Title: NADH-ubiquinone oxidoreductase chain 1 (MT-ND1), Homo sapiens (entries 1 to 175 of 351)

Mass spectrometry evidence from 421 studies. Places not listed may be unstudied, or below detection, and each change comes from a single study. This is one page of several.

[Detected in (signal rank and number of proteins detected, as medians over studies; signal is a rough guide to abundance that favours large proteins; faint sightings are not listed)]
  right ventricle myocardium — rank 310 of 2600 (1 study)
  jejunal enterocytes — rank 530 of 6200 (1 study)
  interventricular septum — rank 570 of 5400 (1 study)
  temporal cortex — rank 540 of 4800 (2 studies, 460 to 630)
  left ventricle — rank 580 of 5300 (4 studies, 440 to 890)
  temporal artery — rank 590 of 4200 (1 study)
  occipital artery — rank 600 of 4200 (1 study)
  heart — rank 620 of 4300 (2 studies, 530 to 710)
  jejunal mucosa — rank 860 of 6400 (1 study)
  dentate gyrus — rank 790 of 4900 (1 study)
  patient-derived tumoroids — rank 970 of 6600 (1 study)
  type 1 skeletal muscle fibers — rank 520 of 1900 (1 study)
  right atrial appendage — rank 760 of 3900 (1 study)
  type 2 skeletal muscle fibers — rank 530 of 1900 (1 study)
  skeletal muscle — rank 660 of 2700 (11 studies, middle half 530 to 1300)
  jejunal enteroids — rank 1100 of 6700 (1 study)
  iPSC-derived neurons — rank 1200 of 7600 (2 studies, 1000 to 1500)
  OV231 cells — rank 1200 of 7200 (1 study)
  substantia nigra — rank 1300 of 5200 (1 study)
  BE(2)-C cells — rank 1500 of 7400 (1 study)
  intestinal organoid monolayers (Homo sapiens with microbial community) — rank 1400 of 6300 (1 study)
  left ventricle myocardium — rank 940 of 2700 (2 studies, 280 to 1600)
  colon goblet cells — rank 1500 of 6800 (1 study)
  heart left ventricle — rank 1000 of 3100 (5 studies, 210 to 1700)
  adipocytes — rank 1200 of 3700 (2 studies, 440 to 1900)
  soleus muscle — rank 1300 of 4700 (2 studies, 990 to 1600)
  liver sinusoidal endothelial cells — rank 1700 of 6800 (1 study)
  iPSC-derived endothelial cells — rank 1800 of 6700 (1 study)
  SK-N-BE(2) cells — rank 1900 of 7600 (1 study)
  bile duct — rank 1500 of 4600 (1 study)
  kidney — rank 1300 of 3600 (4 studies, 910 to 1800)
  neural stem cells — rank 2100 of 8400 (2 studies, 1300 to 2800)
  skin organoid epidermis — rank 1900 of 7100 (1 study)
  myocardium — rank 1200 of 2800 (1 study)
  colorectal cancer organoids — rank 1900 of 6400 (1 study)
  adrenal medulla — rank 1200 of 2400 (1 study)
  cardiac endothelial cells — rank 2200 of 8400 (1 study)
  NCI-H660 cells — rank 2400 of 9500 (1 study)
  hepatic stellate cells — rank 2000 of 6400 (1 study)
  IMR-90 cells — rank 2100 of 7500 (1 study)
  endothelial colony forming cells — rank 2200 of 8300 (1 study)
  OVCAR-3 cells — rank 2300 of 8700 (2 studies, 1900 to 2600)
  craniopharyngioma — rank 1500 of 3600 (1 study)
  lung endothelial cells — rank 2300 of 8500 (1 study)
  skeletal muscle fibers — rank 1100 of 2000 (5 studies, 850 to 2100)
  VCaP cells — rank 2000 of 6300 (2 studies, 1200 to 2800)
  aortic endothelial cells — rank 2400 of 8600 (1 study)
  HEK293T cells (Homo sapiens with Severe acute respiratory syndrome coronavirus 2) — rank 1900 of 5200 (1 study)
  SW620 cells — rank 2100 of 6500 (1 study)
  kidney cortex — rank 1800 of 4600 (2 studies, 1500 to 2000)
  kidney endothelial cells — rank 2400 of 8500 (1 study)
  liver endothelial cells — rank 2400 of 8400 (1 study)
  diffuse intrinsic pontine glioma cells — rank 1400 of 2600 (1 study)
  LNCaP cells — rank 2100 of 6300 (5 studies, 1800 to 4000)
  iPSC-derived cardiomyocytes — rank 2100 of 6300 (4 studies, 640 to 3000)
  Burkitt lymphoma tumor — rank 1900 of 4900 (1 study)
  hepatocytes — rank 1800 of 4500 (5 studies, 910 to 2100)
  cerebellum — rank 1600 of 3300 (3 studies, 640 to 2100)
  thoracic aorta — rank 2300 of 6800 (1 study)
  iPSC-derived macrophages — rank 2700 of 9100 (1 study)
  CD8+ T cell clones — rank 1500 of 2800 (1 study)
  iPSC-derived astrocytes — rank 2300 of 6900 (2 studies, 1400 to 3300)
  brain endothelial cells — rank 2600 of 8500 (1 study)
  platelets — rank 1700 of 3800 (2 studies, 1700 to 1800)
  MV4-11 cells — rank 2400 of 7000 (4 studies, 1400 to 3800)
  skin tumor — rank 2300 of 6500 (1 study)
  pheochromocytoma cells — rank 1700 of 3600 (1 study)
  kidney tubulointerstitium — rank 2400 of 6800 (1 study)
  glioblastoma stem cells — rank 1400 of 2500 (1 study)
  U2OS cells — rank 2700 of 8300 (4 studies, 1900 to 5200)
  HepG2 cells — rank 2600 of 7700 (11 studies, middle half 2200 to 3300)
  blood outgrowth endothelial cells — rank 2700 of 8300 (1 study)
  pancreas — rank 2200 of 5500 (2 studies, 2200 to 2300)
  sperm — rank 2500 of 6800 (2 studies, 2400 to 2600)
  HEK293 cells — rank 2600 of 7100 (19 studies, middle half 2100 to 3000)
  induced neurons — rank 2600 of 6900 (2 studies, 2400 to 2700)
  monocyte-derived macrophages — rank 2400 of 5800 (2 studies, 2100 to 2600)
  HEK293T cells — rank 2600 of 7100 (13 studies, middle half 1800 to 3700)
  urinary bladder — rank 2100 of 4600 (1 study)
  HUVEC — rank 2800 of 7500 (4 studies, 1200 to 3700)
  GAMG cells — rank 2600 of 6600 (1 study)
  primary hepatocytes — rank 2300 of 5400 (2 studies, 1800 to 2800)
  CD8+ T cells — rank 1700 of 2800 (2 studies, 1600 to 1700)
  glioblastoma primary cells — rank 1800 of 3200 (1 study)
  NUGC cells — rank 1500 of 2200 (1 study)
  cytotrophoblast progenitor cells — rank 1700 of 2900 (1 study)
  umbilical vein endothelial cells — rank 2400 of 5600 (2 studies, 1600 to 3300)
  Calu-3 cells (Homo sapiens with Severe acute respiratory syndrome coronavirus 2) — rank 2500 of 5800 (2 studies, 2200 to 2800)
  22Rv1 cells — rank 2500 of 5600 (4 studies, 2200 to 4100)
  frontal cortex — rank 2000 of 3700 (2 studies, 1900 to 2100)
  colon organoids — rank 2900 of 7500 (1 study)
  AGS cells — rank 2400 of 5300 (3 studies, 2100 to 3400)
  pancreatic islets — rank 2800 of 6900 (1 study)
  NUGC-4 cells — rank 1600 of 2300 (1 study)
  intestinal epithelial cell monolayers — rank 2500 of 5500 (1 study)
  SW480 cells — rank 3200 of 8800 (2 studies, 3000 to 3400)
  monocytes — rank 1800 of 2800 (1 study)
  LUHMES cells — rank 2400 of 4700 (2 studies, 2000 to 2800)
  MCF-7 cells — rank 2800 of 6700 (10 studies, middle half 2700 to 3900)
  MIA PaCa-2 cells — rank 3000 of 7700 (2 studies, 2000 to 4100)
  HT-29 cells — rank 3200 of 8300 (4 studies, 440 to 4100)
  A375 cells — rank 3100 of 8000 (3 studies, 1900 to 5000)
  PeTa cells — rank 2100 of 3700 (1 study)
  T47D cells — rank 2800 of 6400 (2 studies, 1800 to 3800)
  SK-BR-3 cells — rank 2300 of 4400 (2 studies, 1100 to 3600)
  CuFi-5 cells — rank 2100 of 3700 (1 study)
  DLD-1 cells — rank 3300 of 8900 (3 studies, 2700 to 4400)
  mature monocyte-derived dendritic cells — rank 2200 of 3800 (1 study)
  A549 cells — rank 3000 of 7200 (11 studies, middle half 2900 to 4400)
  colorectal tumor — rank 3200 of 8000 (2 studies, 3100 to 3300)
  AML blasts — rank 2700 of 5800 (2 studies, 2200 to 3200)
  peripheral blood AML blasts — rank 2700 of 5500 (1 study)
  liver — rank 2500 of 4900 (12 studies, middle half 1900 to 2800)
  PC-3 cells — rank 2900 of 6600 (6 studies, 2000 to 4500)
  iPSC-derived midbrain dopaminergic neurons — rank 3000 of 6800 (2 studies, 1800 to 4100)
  skin fibroblasts — rank 2600 of 5000 (2 studies, 2300 to 2800)
  NCI-H292 cells — rank 2800 of 6000 (1 study)
  SH-SY5Y cells — rank 3200 of 7500 (3 studies, 2300 to 3300)
  SK-MEL-239 cells — rank 2500 of 4700 (1 study)
  HCT116 cells — rank 3100 of 6700 (8 studies, middle half 2200 to 3600)
  paraganglioma — rank 2200 of 3500 (1 study)
  mature monocyte-derived dendritic cells (Homo sapiens with human herpesvirus 1) — rank 2300 of 3800 (1 study)
  monocyte-derived mature dendritic cells (Homo sapiens with Human alphaherpesvirus 2) — rank 2400 of 3900 (1 study)
  MUTZ-3 cells — rank 2500 of 4200 (1 study)
  dermal fibroblasts — rank 3000 of 6100 (4 studies, 1900 to 5600)
  pluripotent stem cells — rank 2900 of 5600 (1 study)
  bone marrow mesenchymal stromal cells — rank 2700 of 4800 (2 studies, 2200 to 3100)
  mature monocyte-derived dendritic cells (Homo sapiens with human herpesvirus 2) — rank 2400 of 3800 (1 study)
  brain — rank 2700 of 5100 (3 studies, 740 to 3600)
  MEG-01 cells — rank 3300 of 7300 (2 studies, 2700 to 3900)
  transplanted colon organoids — rank 2700 of 4700 (1 study)
  EBC-1 cells — rank 3300 of 7100 (1 study)
  exocrine pancreas — rank 3000 of 5800 (2 studies, 2800 to 3100)
  C-28/I2 cells — rank 2400 of 3800 (1 study)
  premotor cortex — rank 2400 of 3700 (1 study)
  enteroids — rank 3100 of 6300 (1 study)
  granulosa cells — rank 2700 of 4600 (1 study)
  embryonic stem cells — rank 3300 of 7100 (2 studies)
  BT-549 cells — rank 3300 of 7000 (1 study)
  mesenchymal stem cells — rank 2700 of 4800 (2 studies, 1100 to 4400)
  RH36 cells — rank 2600 of 4300 (1 study)
  KYSE-270 cells — rank 3600 of 8300 (1 study)
  glioblastoma — rank 3600 of 8300 (2 studies, 2600 to 4700)
  CD4+ T cells — rank 3500 of 7700 (2 studies, 1800 to 5200)
  A2780 cells — rank 3500 of 7600 (2 studies, 3100 to 3800)
  skin — rank 2400 of 3700 (1 study)
  ovarian tumor — rank 3400 of 7300 (3 studies, 1900 to 4800)
  pancreatic tumor — rank 3500 of 7600 (1 study)
  T-REx-293 cells — rank 3400 of 7100 (2 studies, 3000 to 3800)
  A549 cells (Homo sapiens with Influenza B virus) — rank 3000 of 5300 (1 study)
  induced pluripotent stem cells — rank 3600 of 7800 (6 studies, 2000 to 4900)
  monocyte-derived mature dendritic cells — rank 2500 of 3900 (1 study)
  cardiac organoids — rank 3000 of 5200 (2 studies, 1600 to 4300)
  MCF10A cells — rank 3500 of 7300 (4 studies, 1700 to 4200)
  synovial fibroblasts — rank 3200 of 6000 (1 study)
  CD34+ bone marrow cells — rank 2700 of 4100 (1 study)
  monocyte-derived mature dendritic cells (Homo sapiens with Human alphaherpesvirus 1) — rank 2600 of 3900 (1 study)
  OE33 cells — rank 3100 of 5500 (1 study)
  RKO cells — rank 3300 of 5900 (1 study)
  HepAD38 cells — rank 2800 of 4400 (1 study)
  Merkel cell carcinoma xenograft tumor (Homo sapiens with Mus musculus) — rank 4400 of 11000 (1 study)
  PNT1A cells — rank 3100 of 5300 (1 study)
  THP-1 cells — rank 3300 of 6200 (2 studies, 3300 to 3400)
  CD4+CCR6+ T cells — rank 3000 of 5000 (1 study)
  differentiated neural progenitor cells — rank 3300 of 5900 (1 study)
  hippocampal graft (Homo sapiens with Mus musculus) — rank 3700 of 7600 (1 study)
  PEO1 cells — rank 3400 of 6300 (1 study)
  fibroblasts — rank 3000 of 4700 (3 studies, 2700 to 3200)
  cultured adipocytes — rank 3400 of 6000 (1 study)
  Panc-1 cells — rank 3300 of 5900 (3 studies, 2600 to 5700)
  A673 cells — rank 3400 of 5900 (2 studies, 3200 to 3500)
  AMO-1 cells — rank 3200 of 5300 (1 study)
  LS174T cells — rank 3400 of 6000 (1 study)
  HT-1080 cells — rank 3500 of 6400 (2 studies, 2700 to 4400)
  WaGa cells (Homo sapiens with Merkel cell polyomavirus) — rank 2900 of 4200 (1 study)